# CHLRE_01g029750v5 (adenylate kinase), Chlamydomonas reinhardtii

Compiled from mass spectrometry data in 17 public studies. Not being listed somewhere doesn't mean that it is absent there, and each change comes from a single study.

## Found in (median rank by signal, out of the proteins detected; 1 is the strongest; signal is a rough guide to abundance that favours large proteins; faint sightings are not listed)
• cultured cells; no. 740 of 2600 (12 studies, middle half 580 to 920)

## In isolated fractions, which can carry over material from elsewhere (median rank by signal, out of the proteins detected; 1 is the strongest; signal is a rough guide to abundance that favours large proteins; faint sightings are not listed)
• cilia; no. 15 of 1100 (1 study)
• cultured cells, cilia; no. 31 of 820 (1 study)
• cultured cells, extracellular vesicles; no. 120 of 1400 (1 study)
• cultured cells, membranes; no. 470 of 1800 (1 study)
• cultured cells, thylakoids; no. 610 of 2200 (1 study)